Title: CTSL (Cathepsin L), Equus caballus

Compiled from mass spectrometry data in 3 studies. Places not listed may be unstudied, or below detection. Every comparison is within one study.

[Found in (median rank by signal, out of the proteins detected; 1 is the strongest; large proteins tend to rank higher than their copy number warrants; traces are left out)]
yolk sac fluid  no. 160 of 660 (1 study)
seminal plasma  no. 250 of 550 (1 study)
endometrium  no. 1300 of 2000 (1 study)